FMN

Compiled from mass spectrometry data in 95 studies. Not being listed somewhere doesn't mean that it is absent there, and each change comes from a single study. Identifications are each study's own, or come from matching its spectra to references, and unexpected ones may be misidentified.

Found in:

infected red blood cells (Plasmodium falciparum with Homo sapiens) [9 studies]
liver (Mus musculus) [5 studies]
kidney (Mus musculus) [4 studies]
lung (Mus musculus) [4 studies]
cecal contents (Mus musculus) [4 studies]
feces (Homo sapiens) [3 studies]
feces (Mus musculus) [3 studies]
heart (Mus musculus) [3 studies]
skeletal muscle (Bos taurus) [2 studies]
cultured cells (Escherichia coli) [2 studies]
A375 cells (Homo sapiens) [2 studies]
right ventricle (Rattus norvegicus) [2 studies]
cultured cells (Saccharomyces cerevisiae) [2 studies]
plant tissue (Albizia julibrissin) [1 study]
several tissues (Allium macrostemon) [1 study]
whole plant (Arabidopsis thaliana) [1 study]
plant tissue (Begonia cucullata) [1 study]
edible part (Beta vulgaris) [1 study]
whole animal (Caenorhabditis elegans) [1 study]
plant tissue (Calystegia hederacea) [1 study]
edible part (Capsicum annuum) [1 study]
mixed tissues (Carica papaya) [1 study]
plant tissue (Clematis chinensis) [1 study]
plant tissue (Cycas revoluta) [1 study]
cultured cells (Edwardsiella tarda) [1 study]
cultured cells (Fusobacterium nucleatum) [1 study]
plant tissue (Glycine max) [1 study]
stool (Homo sapiens) [1 study]
RKO cells (Homo sapiens) [1 study]
MDA-MB-231 cells (Homo sapiens) [1 study]
liver (Homo sapiens) [1 study]
HT-1080 cells (Homo sapiens) [1 study]
thyroid (Homo sapiens) [1 study]
esophagus (Homo sapiens) [1 study]
left ventricle (Homo sapiens) [1 study]
A549 cells (Homo sapiens) [1 study]
MIA PaCa-2 cells (Homo sapiens) [1 study]
urine (Homo sapiens) [1 study]
A375-VR cells (Homo sapiens) [1 study]
IMR-90 cells (Homo sapiens) [1 study]
clear cell renal cell carcinoma (Homo sapiens) [1 study]
kidney (Homo sapiens) [1 study]
143B cells (Homo sapiens with Saccharomyces cerevisiae) [1 study]
plant tissue (Ilex latifolia) [1 study]
plant tissue (Juncus setchuensis) [1 study]
edible part (Lactuca sativa) [1 study]
whole plant (Leonurus japonicus) [1 study]
plant tissue (Lycium chinense) [1 study]
plant tissue (Lygodium japonicum) [1 study]
hindbrain (Mus musculus) [1 study]
quadriceps muscle (Mus musculus) [1 study]
brain (Mus musculus) [1 study]
colon (Mus musculus) [1 study]
skeletal muscle (tibialis anterior) (Mus musculus) [1 study]
skeletal muscle (upper arm) (Mus musculus) [1 study]
4T1 cells (Mus musculus) [1 study]
hematopoietic stem and progenitor cells (Mus musculus) [1 study]
CD8+ T cells (Mus musculus) [1 study]
bone marrow-derived macrophages (Mus musculus) [1 study]
frontal cortex (Mus musculus) [1 study]
colon mucosa (Mus musculus) [1 study]
CAR-T cells (Mus musculus) [1 study]
CD8 CAR-T cells (Mus musculus) [1 study]
stomach contents (Mus musculus) [1 study]
proximal small intestine contents (Mus musculus) [1 study]
mid small intestine contents (Mus musculus) [1 study]
colon contents (Mus musculus) [1 study]
peritoneal macrophages (Mus musculus) [1 study]
peritoneal macrophages (Mus musculus with Salmonella enterica) [1 study]
spleen (Mus musculus) [1 study]
cerebral cortex (Mus musculus) [1 study]
extensor digitorum longus muscle (Mus musculus) [1 study]
soleus muscle (Mus musculus) [1 study]
gastrocnemius muscle (Mus musculus) [1 study]
blood serum (Mus musculus) [1 study]
edible part (Ocimum basilicum) [1 study]
plant tissue (Oenanthe javanica) [1 study]
rumen fluid (Ovis aries) [1 study]
plant tissue (Passiflora edulis) [1 study]
plant tissue (Phyllostachys edulis) [1 study]
plant tissue (Pinellia ternata) [1 study]
infected red blood cells (Plasmodium falciparum) [1 study]
plant tissue (Pleuropterus multiflorus) [1 study]
cultured cells (Porphyromonas gingivalis) [1 study]
fruit (Prunus armeniaca) [1 study]
several tissues (Pterocarpus macrocarpus) [1 study]
several tissues (Raphanus sativus) [1 study]
liver (Rattus norvegicus) [1 study]
hippocampus (Rattus norvegicus) [1 study]
urine (Rattus norvegicus) [1 study]
cerebral cortex (Rattus norvegicus) [1 study]
right atrium (Rattus norvegicus) [1 study]
blood plasma (Rattus norvegicus) [1 study]
plant tissue (Rhynchosia volubilis) [1 study]
mixed tissues (Sagittaria trifolia) [1 study]
cultured cells (Salmonella enterica) [1 study]
cultured cells (Schizosaccharomyces pombe) [1 study]
plant tissue (Scutellaria barbata) [1 study]
edible part (Solanum lycopersicum) [1 study]
edible part (Spinacia oleracea) [1 study]
cultured cells (Trypanosoma brucei brucei) [1 study]
cultured cells (Vibrio cholerae) [1 study]
venom (Vipera) [1 study]
feces (microbial community with Mus musculus) [1 study]
feces (microbial community with Gorilla gorilla) [1 study]
feces (microbial community with Hylobates lar) [1 study]
feces (microbial community with Mandrillus sphinx) [1 study]
feces (microbial community with Pan troglodytes) [1 study]
feces (microbial community with Varecia variegata) [1 study]
lake water column (microbial community) [1 study]

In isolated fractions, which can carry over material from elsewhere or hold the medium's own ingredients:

culture medium (Homo sapiens) [1 study]
culture medium (Mus musculus) [1 study]

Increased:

mouse 4T1 breast cancer cells; 4T1-SkM subline vs parental 4T1: 2.4× (n=3)
human A375 melanoma cells; vemurafenib-resistant vs parental: 10× (n=4)
brain cortex of rats; post-stroke depression model vs sham operation: 2.9× (n=6)
feces of female C57BL/6J mice bearing subcutaneous tumors; high-cellulose purified diet with 8% inulin vs low-fiber purified diet, both with anti-PD-1: 4.6× (n=6)
whole Caenorhabditis elegans worms; fasting for 4 hours vs fed ad libitum: 1.8× (n=3)

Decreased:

human A549 lung cancer cells with doxycycline-inducible NRF2 shRNA and luciferase control; A-485 vs DMSO, both with doxycycline: 1.8× (n=4)
luminal contents of the cecum of C57BL/6 mice; amoxicillin vs vehicle: 26× (n=6)
luminal contents of the colon of C57BL/6 mice; amoxicillin vs vehicle: 8.8× (n=5)
met6 knockout Saccharomyces cerevisiae CEN.PK cells; 15 h methionine removal vs 0 h (methionine-supplemented): 2.4× (n=3)
Salmonella enterica cells grown in MOPS-glucose minimal medium; 400 µM H2O2 (30 min) vs untreated: 1.8× (n=5)
gastrocnemius muscle of young (8-week-old) male mice; KPC tumor-bearing vs saline control, young mice: 1.7× (n=5)
human HCT-116 colorectal cancer cells, aqueous-phase metabolite extract; hypoxia (2% O2) vs normoxia (21% O2): 2× (n=10)
human HCT-116 colorectal cancer cells, aqueous-phase metabolite extract; anoxia (0.1% O2) vs normoxia (21% O2): 1.8× (n=10)
human HT1080 cells; ML210 (10 µM, 2 h) vs DMSO: 1.7× (n=3)
kidney of adult male C57BL/6 mice 21 days after unilateral renal surgery; ischemia-reperfusion injury vs sham: 2.7× (n=4)
kidney of adult male C57BL/6 mice; ischemia-reperfusion injury vs sham: 3.6× (n=4)
lungs of 10-week-old female db/db mice vs lungs of 10-week-old female WT C57BL/6J mice; db/db vs WT, both exposed to room air: 2.2× (n=8)
luminal contents of the stomach of C57BL/6 mice; amoxicillin vs vehicle: 9.7× (n=6)